== Homo sapiens Chromodomain-helicase-DNA-binding protein 4 (CHD4) [Q14839] (entries 1 to 265 of 1060) ==

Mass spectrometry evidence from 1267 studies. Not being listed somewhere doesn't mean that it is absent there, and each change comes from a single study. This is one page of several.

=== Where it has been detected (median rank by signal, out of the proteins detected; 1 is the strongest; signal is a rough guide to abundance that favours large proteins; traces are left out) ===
- NALM-6 cells: rank 46 of 8100 (1 study)
- TEX cells: rank 46 of 6800 (1 study)
- KBM-7 cells: rank 54 of 7500 (1 study)
- RC-K8 cells: rank 55 of 7800 (1 study)
- OCI-Ly1 cells: rank 72 of 7900 (1 study)
- MEL202 R625G-DEG cells: rank 72 of 7900 (1 study)
- 1BR3-hTERT cells: rank 74 of 7400 (1 study)
- T2 cells: rank 61 of 4700 (1 study)
- iPSC-derived neuronal cells: rank 83 of 7600 (1 study)
- D283 Med cells: rank 97 of 9600 (1 study)
- iPSC-derived neural cells: rank 91 of 8300 (1 study)
- embryoid bodies: rank 96 of 7200 (1 study)
- JJN-3 cells: rank 110 of 8400 (1 study)
- urothelial tumoroids: rank 74 of 3800 (1 study)
- metastatic pancreatic ductal adenocarcinoma tumor: rank 100 of 7000 (1 study)
- GSC456 glioblastoma stem cells: rank 110 of 7000 (1 study)
- LM2 cells: rank 120 of 7400 (1 study)
- C-28/I2 cells: rank 92 of 3800 (1 study)
- SNU-C5 cells (Homo sapiens with Escherichia coli): rank 140 of 9100 (1 study)
- KM12L4a cells: rank 110 of 5600 (1 study)
- acute myeloid leukemia cells: rank 100 of 4300 (1 study)
- stem cell-derived cerebral organoids: rank 120 of 5600 (1 study)
- SNU-C5 cells: rank 140 of 8000 (1 study)
- ovarian clear cell carcinoma cells: rank 130 of 6100 (1 study)
- urothelial tumor cells: rank 110 of 3700 (1 study)
- NCI-H929 cells: rank 160 of 8500 (1 study)
- MOLT-4 cells: rank 130 of 5600 (2 studies, 80 to 190)
- RD cells (Homo sapiens with Enterovirus A71): rank 99 of 2600 (1 study)
- cervical squamous cell carcinoma cells: rank 160 of 6300 (1 study)
- A549 cells (Homo sapiens with Human adenovirus C serotype 5): rank 150 of 5600 (1 study)
- bladder cancer cell lines: rank 150 of 4900 (1 study)
- MCF7 and T47D cells: rank 180 of 7400 (1 study)
- osteosarcoma cells: rank 190 of 7100 (1 study)
- embryonic stem cells: rank 190 of 7100 (6 studies, 100 to 1100)
- N/TERT-1 keratinocytes: rank 190 of 6900 (1 study)
- 451Lu cells: rank 150 of 4000 (1 study)
- SF188 cells: rank 130 of 2800 (1 study)
- SK-N-BE(2) cells (Homo sapiens with Human alphaherpesvirus 3): rank 180 of 5600 (1 study)
- GP2d cells: rank 190 of 6200 (1 study)
- urothelial cells (Homo sapiens with BK polyomavirus): rank 210 of 7500 (1 study)
- A549 cells (Homo sapiens with Simian adenovirus Y25 with Severe acute respiratory syndrome coronavirus 2): rank 200 of 6400 (1 study)
- HLE-B3 cells: rank 170 of 4600 (1 study)
- 293T cells (Homo sapiens with Severe acute respiratory syndrome coronavirus 2): rank 220 of 7600 (1 study)
- renal proximal tubular epithelial cells (Homo sapiens with BK polyomavirus): rank 220 of 7500 (1 study)
- Ewing sarcoma xenograft tumors (Homo sapiens with Mus musculus): rank 190 of 5600 (1 study)
- naive pluripotent stem cells: rank 170 of 4300 (1 study)
- urothelial cells: rank 220 of 7500 (1 study)
- RH36 cells: rank 170 of 4300 (1 study)
- renal proximal tubular epithelial cells: rank 230 of 7500 (1 study)
- Flp-In T-REx 293 cells: rank 240 of 8300 (1 study)
- K029A cells: rank 220 of 6600 (1 study)
- lymphoblastoid cells: rank 160 of 3600 (2 studies, 50 to 280)
- HCCLM3 cells: rank 210 of 5800 (1 study)
- SW480 and SW620 cells: rank 170 of 3700 (1 study)
- KYSE-270 cells: rank 260 of 8300 (1 study)
- WaGa cells (Homo sapiens with Merkel cell polyomavirus): rank 190 of 4200 (1 study)
- CHP-212 cells: rank 130 of 1900 (1 study)
- cancer cell lines: rank 250 of 6900 (2 studies, 140 to 360)
- NCI-H1568 cells: rank 260 of 7200 (1 study)
- iPSC-derived cardiac cells: rank 250 of 6800 (1 study)
- PeTa cells: rank 200 of 3700 (1 study)
- giant cell tumor of bone cells: rank 280 of 7000 (1 study)
- RS4;11 cells: rank 250 of 5800 (1 study)
- SCC13 cells: rank 220 of 4400 (1 study)
- CHME3 cells: rank 200 of 3800 (1 study)
- A549-hACE2 cells: rank 280 of 6700 (1 study)
- A549-hACE2 cells (Homo sapiens with Severe acute respiratory syndrome coronavirus 2): rank 280 of 6700 (1 study)
- 293T cells: rank 260 of 5400 (2 studies, 210 to 300)
- Hep3B2.1-7 cells: rank 290 of 6600 (1 study)
- PL-21 cells: rank 270 of 5700 (1 study)
- KG-1 cells: rank 280 of 6000 (1 study)
- JeKo-1 cells: rank 270 of 5500 (1 study)
- peripheral blood AML blasts: rank 270 of 5500 (1 study)
- KG-1a cells: rank 280 of 6000 (1 study)
- fibroblasts (Homo sapiens with Murine respirovirus): rank 320 of 7300 (1 study)
- SEM cells: rank 340 of 8100 (1 study)
- ML-2 cells: rank 290 of 5800 (1 study)
- Kasumi-1 cells: rank 260 of 4500 (3 studies, 240 to 410)
- PLB-985 cells: rank 300 of 5900 (1 study)
- TT cells: rank 350 of 8100 (1 study)
- HPB-ALL cells: rank 220 of 3200 (1 study)
- iPS cells: rank 230 of 3400 (5 studies, 140 to 790)
- 92-1 cells: rank 210 of 2900 (1 study)
- SaOS-2 cells: rank 330 of 7000 (1 study)
- SET-2 cells: rank 310 of 5900 (1 study)
- pluripotent stem cell-derived neurons: rank 260 of 4100 (1 study)
- Huh7 cells (Homo sapiens with MERS coronavirus): rank 340 of 6900 (1 study)
- Mono-Mac-6 cells: rank 310 of 6000 (1 study)
- CD34+ hematopoietic stem/progenitor cells: rank 340 of 7000 (1 study)
- ME-1 cells: rank 310 of 5800 (1 study)
- SU.86.86 cells: rank 370 of 7900 (1 study)
- MM6 cells: rank 320 of 5900 (1 study)
- cultured cancer cells: rank 380 of 8300 (1 study)
- MD55A3 cells: rank 370 of 7700 (1 study)
- MDA-MB-435 cells: rank 190 of 2000 (1 study)
- CD34+ bone marrow cells: rank 270 of 4100 (1 study)
- KMS-34 cells: rank 290 of 4700 (1 study)
- LS1034 cells: rank 370 of 7900 (1 study)
- medulloblastoma tumor: rank 380 of 8300 (1 study)
- BxPC-3 cells: rank 240 of 3300 (3 studies, 240 to 590)
- gastric cancer cell lines: rank 370 of 7500 (1 study)
- TIG-3 cells: rank 350 of 6700 (1 study)
- COR-L24 cells: rank 390 of 8500 (1 study)
- ERα-CALUX cells: rank 300 of 4700 (1 study)
- P12-ICHIKAWA cells: rank 250 of 3300 (1 study)
- Huh7 cells (Homo sapiens with SARS coronavirus): rank 350 of 6500 (1 study)
- HBLAK cells: rank 220 of 2400 (1 study)
- UT-7 cells: rank 340 of 5900 (1 study)
- BPH1 cells: rank 180 of 1600 (1 study)
- MCF7-TR cells: rank 250 of 3100 (1 study)
- HEL92.1.7 cells: rank 350 of 5800 (1 study)
- 1321N1 cells: rank 470 of 11000 (1 study)
- KARPAS-45 cells: rank 260 of 3400 (1 study)
- fibroblasts (Homo sapiens with Human betaherpesvirus 5): rank 380 of 6900 (1 study)
- PEER cells: rank 270 of 3400 (1 study)
- Ewing sarcoma cells: rank 400 of 7300 (1 study)
- low-grade serous ovarian cancer cells: rank 270 of 3400 (1 study)
- medulloblastoma: rank 410 of 7700 (2 studies, 360 to 460)
- mammary epithelial and breast cancer cell lines: rank 310 of 4300 (1 study)
- peripheral blood leukemia cells: rank 350 of 5600 (3 studies, 300 to 380)
- SIG-M5 cells: rank 360 of 5800 (1 study)
- SD-1 cells: rank 360 of 5700 (1 study)
- OCI-AML5 cells: rank 360 of 5900 (1 study)
- testis: rank 360 of 5700 (1 study)
- EOL-1 cells: rank 370 of 5900 (1 study)
- CCRF-CEM cells: rank 290 of 3600 (1 study)
- thymus: rank 270 of 3100 (1 study)
- THP-1 cells (Homo sapiens with Semliki Forest virus): rank 340 of 4900 (1 study)
- T-ALL cells: rank 330 of 4800 (2 studies, 190 to 480)
- SNU-423 cells: rank 390 of 6600 (1 study)
- SW1710 cells: rank 240 of 2500 (1 study)
- MOLT-16 cells: rank 280 of 3400 (1 study)
- Huh7 cells (Homo sapiens with Severe acute respiratory syndrome coronavirus 2): rank 380 of 5900 (2 studies, 210 to 540)
- NB1 cells: rank 450 of 8300 (2 studies, 150 to 740)
- OCI-AML3 cells: rank 320 of 4300 (3 studies, 320 to 520)
- neural stem cell spheroids: rank 250 of 2600 (1 study)
- peripheral blood leukocytes: rank 320 of 4100 (1 study)
- MKL-1 cells (Homo sapiens with Merkel cell polyomavirus): rank 310 of 3900 (1 study)
- Caco-2 cells (Homo sapiens with Severe acute respiratory syndrome coronavirus 2): rank 360 of 5100 (4 studies, 190 to 690)
- HSB-2 cells: rank 290 of 3300 (1 study)
- LOUCY cells: rank 300 of 3600 (1 study)
- PNT1A cells: rank 370 of 5300 (1 study)
- lentoid bodies: rank 470 of 8700 (1 study)
- RKO cells: rank 380 of 5600 (8 studies, middle half 270 to 520)
- LS180 cells: rank 540 of 11000 (1 study)
- HSMM-C3 cells: rank 330 of 4100 (1 study)
- UPMD2 cells: rank 290 of 3200 (1 study)
- Expi293F cells: rank 300 of 3400 (1 study)
- peripheral blood mononuclear cells: rank 410 of 6100 (4 studies, 250 to 2300)
- BT-549 cells: rank 410 of 5900 (4 studies, 220 to 1500)
- iPSC-derived retinal pigment epithelium: rank 470 of 7600 (1 study)
- LUHMES cells: rank 380 of 4700 (2 studies, 200 to 560)
- iPSC-derived podocytes: rank 320 of 3400 (1 study)
- kidney tubular epithelial cells: rank 530 of 9200 (1 study)
- HK-2 cells (Homo sapiens with Severe acute respiratory syndrome coronavirus 2): rank 370 of 4300 (1 study)
- U937 cells: rank 410 of 5400 (6 studies, 140 to 1100)
- A673 cells: rank 430 of 5900 (2 studies, 110 to 750)
- HL-60 cells: rank 380 of 4600 (6 studies, 56 to 1500)
- HFFF-TERT fibroblasts (Homo sapiens with Human betaherpesvirus 5): rank 480 of 7000 (2 studies, 280 to 670)
- fibroblasts (Homo sapiens with human cytomegalovirus): rank 470 of 6600 (1 study)
- iPSC-derived myoblasts: rank 440 of 5700 (1 study)
- T24 cells: rank 440 of 5700 (3 studies, 240 to 990)
- ALL-SIL cells: rank 340 of 3300 (1 study)
- AC16 cells (Homo sapiens with Severe acute respiratory syndrome coronavirus 2): rank 390 of 4400 (1 study)
- THP-1 macrophages (Homo sapiens with Vaccinia virus): rank 500 of 7200 (1 study)
- SK-HEP-1 cells: rank 360 of 3600 (1 study)
- tumor: rank 470 of 6200 (1 study)
- U2OS cells: rank 420 of 5000 (19 studies, middle half 240 to 870)
- retinal pigment epithelium: rank 500 of 7100 (1 study)
- NT2-D1 cells: rank 420 of 4800 (1 study)
- pancreatic neuroendocrine neoplasm: rank 500 of 7000 (1 study)
- HaCaT cells (Homo sapiens with Human alphaherpesvirus 1): rank 460 of 5800 (1 study)
- OCI-AML2 cells: rank 440 of 5200 (2 studies, 380 to 500)
- SK-N-SH cells (Homo sapiens with Severe acute respiratory syndrome coronavirus 2): rank 420 of 4600 (1 study)
- Merkel cell carcinoma xenograft tumor (Homo sapiens with Mus musculus): rank 640 of 11000 (1 study)
- A549-ACE2 cells: rank 480 of 5700 (3 studies, 240 to 1300)
- umbilical cord blood: rank 300 of 2200 (1 study)
- diffuse intrinsic pontine glioma cells: rank 320 of 2600 (1 study)
- Burkitt lymphoma tumor: rank 450 of 4900 (1 study)
- LM3 cells: rank 470 of 5300 (1 study)
- NB4 cells: rank 450 of 4900 (2 studies, 280 to 620)
- pluripotent stem cells: rank 490 of 5600 (1 study)
- A549-ACE2 cells (Homo sapiens with Severe acute respiratory syndrome coronavirus 2): rank 490 of 5700 (3 studies, 270 to 1300)
- HCT116 cells: rank 480 of 5400 (32 studies, middle half 340 to 640)
- SKOV3-IP1 cells: rank 520 of 6300 (1 study)
- PEO1 cells: rank 530 of 6300 (1 study)
- OECM-1 cells: rank 540 of 6700 (1 study)
- SKM-1 cells: rank 520 of 6000 (1 study)
- KM12 cells: rank 490 of 5500 (2 studies, 440 to 550)
- MDA-MB-468 cells: rank 520 of 6200 (4 studies, 320 to 840)
- C3A cells: rank 390 of 3400 (1 study)
- iPSC-derived cortical neurons: rank 500 of 5500 (2 studies, 280 to 720)
- induced pluripotent stem cells: rank 560 of 7000 (20 studies, middle half 310 to 700)
- MelJuSo cells: rank 480 of 5000 (2 studies, 300 to 660)
- SK-N-BE(2) cells: rank 550 of 6600 (2 studies, 170 to 930)
- colorectal cancer organoids: rank 540 of 6200 (3 studies, 190 to 1300)
- brainstem organoids: rank 370 of 3000 (1 study)
- QBI-293 cells: rank 580 of 7000 (1 study)
- cortical organoids: rank 490 of 4900 (4 studies, 120 to 800)
- SW620 cells: rank 500 of 5000 (6 studies, 240 to 1100)
- HBEC3-KT cells: rank 480 of 4600 (1 study)
- RD cells: rank 620 of 7700 (2 studies, 290 to 950)
- liver sinusoidal endothelial cells: rank 580 of 6800 (1 study)
- A375R cells: rank 530 of 5600 (1 study)
- neuroblastoma cells: rank 370 of 2700 (2 studies, 240 to 500)
- U1 cells (Homo sapiens with Human immunodeficiency virus 1): rank 570 of 6400 (1 study)
- UPMM3 cells: rank 410 of 3200 (1 study)
- HAP1 cells: rank 600 of 7000 (11 studies, middle half 180 to 880)
- Patu-T cells: rank 380 of 2800 (1 study)
- HFFF-TERT fibroblasts: rank 600 of 6900 (2 studies, 560 to 640)
- PSN1 cells: rank 690 of 8900 (1 study)
- 2102Ep cells: rank 410 of 3200 (1 study)
- SK-MEL-28 cells: rank 610 of 7000 (2 studies, 460 to 760)
- MAST109 cells: rank 690 of 8700 (1 study)
- A549 cells (Homo sapiens with Influenza B virus): rank 540 of 5300 (1 study)
- N/TERT keratinocytes: rank 510 of 4700 (1 study)
- differentiated neural progenitor cells: rank 570 of 5900 (1 study)
- WM239A cells: rank 630 of 7200 (1 study)
- skin tumor: rank 600 of 6500 (1 study)
- HFFF-TERT fibroblasts (Homo sapiens with Vaccinia virus): rank 630 of 6900 (2 studies, 570 to 680)
- iPSC-derived astrocytes (Homo sapiens with JC polyomavirus): rank 660 of 7600 (1 study)
- Mast97 cells: rank 710 of 8700 (1 study)
- KCNR cells: rank 710 of 8700 (1 study)
- A375 cells: rank 580 of 5800 (15 studies, middle half 430 to 1000)
- RPMI-8226 cells: rank 540 of 4900 (3 studies, 180 to 870)
- HT-29 cells: rank 660 of 7100 (6 studies, 210 to 960)
- induced regulatory T cells: rank 460 of 3500 (1 study)
- MRC-5 cells (Homo sapiens with Simian adenovirus Y25 with Severe acute respiratory syndrome coronavirus 2): rank 600 of 5900 (1 study)
- endothelial cells: rank 510 of 4300 (1 study)
- activated CD4+ T cells: rank 460 of 3400 (1 study)
- AML blasts: rank 600 of 5800 (2 studies, 310 to 890)
- SW1990 cells: rank 660 of 7000 (1 study)
- LNCaP-abl cells: rank 340 of 1900 (1 study)
- iPSC-derived cardioids: rank 540 of 4600 (1 study)
- A549 cells (Homo sapiens with Influenza A virus): rank 670 of 7100 (4 studies, 330 to 2100)
- Jurkat cells: rank 620 of 5900 (18 studies, middle half 370 to 930)
- LNCaP AI cells: rank 660 of 6700 (1 study)
- MDA-MB-231-LM2 cells: rank 600 of 5600 (1 study)
- NCI-H660 cells: rank 780 of 9500 (1 study)
- LP-1 cells: rank 730 of 8100 (1 study)
- SW480 cells: rank 660 of 6700 (8 studies, middle half 430 to 840)
- low-grade serous ovarian carcinoma cell lines: rank 600 of 5500 (1 study)
- tumor pericytes: rank 610 of 5600 (1 study)
- neural stem cells: rank 750 of 8400 (2 studies, 730 to 780)
- GAMG cells: rank 690 of 7000 (2 studies, 630 to 740)
- HEK293T cells: rank 580 of 4900 (49 studies, middle half 300 to 910)
- hESC-derived organoids: rank 700 of 7200 (1 study)
- ventricular zone: rank 420 of 2600 (1 study)
- NT2 cells: rank 650 of 6100 (2 studies, 510 to 790)
- LNCaP cells: rank 650 of 6000 (7 studies, 200 to 1700)
- SeAx cells: rank 500 of 3500 (1 study)
- H4 cells: rank 610 of 5100 (1 study)
- naive T cells: rank 620 of 5400 (1 study)
- HFFF2 cells (Homo sapiens with Human betaherpesvirus 5): rank 710 of 6800 (1 study)
- osteoblasts: rank 730 of 7100 (1 study)
- SUM159PT cells: rank 640 of 5600 (6 studies, 160 to 1500)
- H9 embryonic stem cells: rank 590 of 4600 (1 study)
- OKF6/TERT1 cells: rank 560 of 4100 (1 study)
- WPMY-1 cells: rank 480 of 3100 (1 study)
- SH-SY5Y cells: rank 740 of 7100 (15 studies, middle half 250 to 960)
- BT-474 cells: rank 670 of 5800 (4 studies, 270 to 930)
- OPM-2 cells: rank 790 of 8100 (1 study)
- ACH-3P cells: rank 450 of 2600 (1 study)
- astrocytes (Homo sapiens with Human immunodeficiency virus 1 with Severe acute respiratory syndrome coronavirus 2): rank 660 of 5600 (1 study)
- dermal microvascular endothelial cells: rank 720 of 6700 (2 studies, 240 to 1200)